## Sult5a1, Sulfotransferase in Mus musculus [Q91X36]

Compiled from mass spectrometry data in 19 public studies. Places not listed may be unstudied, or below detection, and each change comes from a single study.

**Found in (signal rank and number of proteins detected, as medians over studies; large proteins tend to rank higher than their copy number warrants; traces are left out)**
liver | rank 3100 of 6400 (16 studies, middle half 2700 to 3300)
hepatocytes | rank 4100 of 7700 (2 studies, 3800 to 4500)
lung | rank 6400 of 9700 (1 study)
brain | rank 7200 of 11000 (1 study)
kidney | rank 7300 of 11000 (1 study)

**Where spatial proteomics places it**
cytoplasm | liver

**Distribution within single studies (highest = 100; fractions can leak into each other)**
liver 100, brain 23, kidney 21

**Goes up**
hepatocyte Tsc1 knockout vs wild type [livers of adult female mice after 24 h fasting]: 3.2x (n=4)

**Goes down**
hepatocyte Tsc1 knockout with RagA GTP vs wild type [livers of adult female mice after 24 h fasting]: 1.5x (n=4)

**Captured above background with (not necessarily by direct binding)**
Homer1 intrabody-TurboID vs control TurboID [biotinylated proteins captured from hippocampal CA1 pyramidal neurons of mice]: quantified only in Homer1-TurboID (n=4)

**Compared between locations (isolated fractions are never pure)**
kidney vs liver, ZT10 [Mus musculus nuclear extract]: 10x lower (n=3)
liver vs brain [Mus musculus]: 4.3x higher (n=2)
lung vs liver, ZT7 [Mus musculus nuclear extract]: 9.8x lower (n=3)
lung vs liver, ZT10 [Mus musculus nuclear extract]: 11x lower (n=3)